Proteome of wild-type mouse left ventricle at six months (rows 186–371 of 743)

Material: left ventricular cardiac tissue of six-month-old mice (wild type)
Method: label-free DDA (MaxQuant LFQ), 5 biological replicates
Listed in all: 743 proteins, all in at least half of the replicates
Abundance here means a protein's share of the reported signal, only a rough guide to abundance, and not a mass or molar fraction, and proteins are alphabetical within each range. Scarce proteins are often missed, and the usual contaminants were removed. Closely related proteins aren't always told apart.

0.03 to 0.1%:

| Gene name | Protein |
| --- | --- |
| Acadsb | Short/branched chain specific acyl-CoA dehydrogenase, mitochondrial |
| Acot13 | Acyl-coenzyme A thioesterase 13 |
| Actb/Actg1 | Actin, cytoplasmic 1 |
| Adprhl1 | Inactive ADP-ribosyltransferase ARH2 |
| Ahnak | AHNAK nucleoprotein |
| Aifm1 | Apoptosis-inducing factor 1, mitochondrial |
| Aldh2 | Aldehyde dehydrogenase, mitochondrial |
| Aldh5a1 | Succinate-semialdehyde dehydrogenase, mitochondrial |
| Anxa5 | Annexin A5 |
| Anxa6 | Annexin A6 |
| Apool | MICOS complex subunit Mic27 |
| Atp5mg | ATP synthase F(0) complex subunit g, mitochondrial |
| Bckdhb | 2-oxoisovalerate dehydrogenase subunit beta, mitochondrial |
| Bsg | Basigin |
| Capzb | F-actin-capping protein subunit beta |
| Cavin2 | Caveolae-associated protein 2 |
| Cisd1 | CDGSH iron-sulfur domain-containing protein 1 |
| Clip1 | CAP-Gly domain-containing linker protein 1 |
| Clybl | Citramalyl-CoA lyase, mitochondrial |
| Coq6 | Ubiquinone biosynthesis monooxygenase COQ6, mitochondrial |
| Cpt2 | Carnitine O-palmitoyltransferase 2, mitochondrial |
| Ctsd | Cathepsin D |
| Ddt | D-dopachrome decarboxylase |
| Dsp | Desmoplakin |
| Eci2 | Enoyl-CoA delta isomerase 2 |
| Eef2 | Elongation factor 2 |
| Eif4a1 | Eukaryotic initiation factor 4A-I |
| Ephx2 | Bifunctional epoxide hydrolase 2 |
| Esd | S-formylglutathione hydrolase |
| Fkbp1a | Peptidyl-prolyl cis-trans isomerase FKBP1A |
| Flnc | Filamin-C |
| Gpi | Glucose-6-phosphate isomerase |
| Grhpr | Glyoxylate reductase/hydroxypyruvate reductase |
| Gsta4 | Glutathione S-transferase A4 |
| Gstk1 | Glutathione S-transferase kappa 1 |
| Gsto1 | Glutathione S-transferase omega-1 |
| H1-3/H1-2/H1-1 | Histone H1.3 |
| Hibch | 3-hydroxyisobutyryl-CoA hydrolase, mitochondrial |
| Hint2 | Adenosine 5'-monophosphoramidase HINT2 |
| Hnrnpa2b1 | Heterogeneous nuclear ribonucleoproteins A2/B1 |
| Hsd17b10 | 3-hydroxyacyl-CoA dehydrogenase type-2 |
| Hsd17b8 | (3R)-3-hydroxyacyl-CoA dehydrogenase |
| Hsdl2 | Hydroxysteroid dehydrogenase-like protein 2 |
| Hspb1 | Heat shock protein beta-1 |
| Hspg2 | Basement membrane-specific heparan sulfate proteoglycan core protein |
| Jup | Junction plakoglobin |
| Lgals1 | Galectin-1 |
| Lrpprc | Leucine-rich PPR motif-containing protein, mitochondrial |
| Mrpl12 | Large ribosomal subunit protein bL12m |
| Mrpl37 | Large ribosomal subunit protein mL37 |
| Mtfp1 | Mitochondrial fission process protein 1 |
| Mtnd5 | NADH-ubiquinone oxidoreductase chain 5 |
| Mtx2 | Metaxin-2 |
| Mug1/Mug2 | Murinoglobulin-1 |
| Myh7 | Myosin-7 |
| Naca | Nascent polypeptide-associated complex subunit alpha, muscle-specific form |
| Ndufa13 | NADH dehydrogenase [ubiquinone] 1 alpha subcomplex subunit 13 |
| Ndufb5 | NADH dehydrogenase [ubiquinone] 1 beta subcomplex subunit 5, mitochondrial |
| Ndufb9 | NADH dehydrogenase [ubiquinone] 1 beta subcomplex subunit 9 |
| Ndufs4 | NADH dehydrogenase [ubiquinone] iron-sulfur protein 4, mitochondrial |
| Oat | Ornithine aminotransferase, mitochondrial |
| Ogdhl | 2-oxoglutarate dehydrogenase-like, mitochondrial |
| Park7 | Parkinson disease protein 7 homolog |
| Pcca | Propionyl-CoA carboxylase alpha chain, mitochondrial |
| Pccb | Propionyl-CoA carboxylase beta chain, mitochondrial |
| Pdhx | Pyruvate dehydrogenase protein X component, mitochondrial |
| Pdlim5 | PDZ and LIM domain protein 5 |
| Pfkm | ATP-dependent 6-phosphofructokinase, muscle type |
| Pfn1 | Profilin-1 |
| Pgm1 | Phosphoglucomutase-1 |
| Phb2 | Prohibitin-2 |
| Psap | Prosaposin |
| Pygb | Glycogen phosphorylase, brain form |
| Ran/Rasl2-9 | GTP-binding nuclear protein Ran |
| Rps3 | Small ribosomal subunit protein uS3 |
| Rpsa | Small ribosomal subunit protein uS2 |
| Samm50 | Sorting and assembly machinery component 50 homolog |
| Scp2 | Sterol carrier protein 2 |
| Serpina1c/Serpina1a | Alpha-1-antitrypsin 1-3 |
| Slc25a20 | Mitochondrial carnitine/acylcarnitine carrier protein |
| Sorbs2 | Sorbin and SH3 domain-containing protein 2 |
| Sptan1 | Spectrin alpha chain, non-erythrocytic 1 |
| Sptbn1 | Spectrin beta chain, non-erythrocytic 1 |
| Suclg2 | Succinate--CoA ligase [GDP-forming] subunit beta, mitochondrial |
| Timm8a1 | Mitochondrial import inner membrane translocase subunit Tim8 A |
| Tuba1b | Tubulin alpha-1B chain |
| Uba1 | Ubiquitin-like modifier-activating enzyme 1 |
| Ube2n | Ubiquitin-conjugating enzyme E2 N |
| Ugp2 | UTP--glucose-1-phosphate uridylyltransferase |
| Uqcrb | Cytochrome b-c1 complex subunit 7 |
| Vcp | Transitional endoplasmic reticulum ATPase |

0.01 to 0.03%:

| Gene | Protein |
| --- | --- |
| Ablim1 | Actin-binding LIM protein 1 |
| Acad12 | Acyl-Coenzyme A dehydrogenase family, member 12 |
| Acp1 | Low molecular weight phosphotyrosine protein phosphatase |
| Adipoq | Adiponectin |
| Adk | Adenosine kinase |
| Adsl | Adenylosuccinate lyase |
| Agl | Glycogen debranching enzyme |
| Ahcy | Adenosylhomocysteinase |
| Ak3 | GTP:AMP phosphotransferase AK3, mitochondrial |
| Akr1b10 | aldose reductase |
| Anxa2 | Annexin A2 |
| Apoa4 | Apolipoprotein A-IV |
| Bckdha | 2-oxoisovalerate dehydrogenase subunit alpha, mitochondrial |
| Bdh1 | D-beta-hydroxybutyrate dehydrogenase, mitochondrial |
| C3 | Complement C3 |
| Calm3/Calm2/Calm1/… | Calmodulin-3 |
| Cat | Catalase |
| Cfl2 | Cofilin-2 |
| Chchd2 | Coiled-coil-helix-coiled-coil-helix domain-containing protein 2 |
| Coq8a | Atypical kinase COQ8A, mitochondrial |
| Crip2 | Cysteine-rich protein 2 |
| Ctnna1 | Catenin alpha-1 |
| Cyb5a | Cytochrome b5 |
| Dmd | Dystrophin |
| Dnaja3 | DnaJ homolog subfamily A member 3, mitochondrial |
| Dstn | Destrin |
| Eef1g | Elongation factor 1-gamma |
| Ehd2 | EH domain-containing protein 2 |
| Ehd4 | EH domain-containing protein 4 |
| Fabp5 | Fatty acid-binding protein 5 |
| Fermt2 | Fermitin family homolog 2 |
| Fga | Fibrinogen alpha chain |
| Gja1 | Gap junction alpha-1 protein |
| Glrx3 | Glutaredoxin-3 |
| Gnas | Guanine nucleotide-binding protein G(s) subunit alpha isoforms XLas |
| Gpd1l | Glycerol-3-phosphate dehydrogenase 1-like protein |
| Gys1 | Glycogen [starch] synthase, muscle |
| H1-4 | Histone H1.4 |
| Hk1 | Hexokinase-1 |
| Hk2 | Hexokinase-2 |
| Hnrnpd | Heterogeneous nuclear ribonucleoprotein D0 |
| Hrc | Histidine rich calcium binding protein |
| Hspa4 | Heat shock 70 kDa protein 4 |
| Kng1 | Kininogen-1 |
| Lamc1 | Laminin subunit gamma-1 |
| Lmna | Prelamin-A/C |
| Lonp1 | Lon protease homolog, mitochondrial |
| Lum | Lumican |
| Maob | Amine oxidase [flavin-containing] B |
| Mccc1 | Methylcrotonoyl-CoA carboxylase subunit alpha, mitochondrial |
| Mccc2 | Methylcrotonoyl-CoA carboxylase beta chain, mitochondrial |
| Mlycd | Malonyl-CoA decarboxylase, mitochondrial |
| Mtch2 | Mitochondrial carrier homolog 2 |
| Mtco2 | Cytochrome c oxidase subunit 2 |
| Nceh1 | Neutral cholesterol ester hydrolase 1 |
| Ndufa12 | NADH dehydrogenase [ubiquinone] 1 alpha subcomplex subunit 12 |
| Ndufb1 | NADH dehydrogenase [ubiquinone] 1 beta subcomplex subunit 1 |
| Ndufb10 | NADH dehydrogenase [ubiquinone] 1 beta subcomplex subunit 10 |
| Nid1 | Nidogen-1 |
| Nqo1 | NAD(P)H dehydrogenase [quinone] 1 |
| Nutf2 | Nuclear transport factor 2 |
| Obscn | Obscurin |
| Pdia3 | Protein disulfide-isomerase A3 |
| Pdk2 | [Pyruvate dehydrogenase (acetyl-transferring)] kinase isozyme 2, mitochondrial |
| Pdlim1 | PDZ and LIM domain protein 1 |
| Pgd | 6-phosphogluconate dehydrogenase, decarboxylating |
| Pgls | 6-phosphogluconolactonase |
| Pkp2 | Plakophilin-2 |
| Plec | Plectin |
| Psma1 | Proteasome subunit alpha type-1 |
| Psma6 | Proteasome subunit alpha type-6 |
| Qdpr | Dihydropteridine reductase |
| Rab6b/Rab6a/Rab39a | Ras-related protein Rab-6B |
| Rnh1 | Ribonuclease inhibitor |
| Rpl11 | Large ribosomal subunit protein uL5 |
| Rpl12 | Large ribosomal subunit protein uL11 |
| Rpl22 | Large ribosomal subunit protein eL22 |
| Rplp2 | Large ribosomal subunit protein P2 |
| Rps2 | Small ribosomal subunit protein uS5 |
| Rps20 | Small ribosomal subunit protein uS10 |
| Rps25 | Small ribosomal subunit protein eS25 |
| Rps8 | Small ribosomal subunit protein eS8 |
| Ryr2 | Ryanodine receptor 2 |
| S100a1 | Protein S100-A1 |
| Sdhc | Succinate dehydrogenase cytochrome b560 subunit, mitochondrial |
| Serpina3k | Serine (or cysteine) peptidase inhibitor, clade A, member 3K |
| Serpinb6 | Serpin B6 |
| Sorbs1 | Sorbin and SH3 domain-containing protein 1 |
| Tagln2 | Transgelin-2 |
| Tgm2 | Protein-glutamine gamma-glutamyltransferase 2 |
| Tmod1 | Tropomodulin-1 |
| Ttr | Transthyretin |
| Ubc/Ubb/Rps27a/… | Polyubiquitin-C |
| Vps4b/Vps4a/Fignl1 | Vacuolar protein sorting-associated protein 4B |
| Wdr1 | WD repeat-containing protein 1 |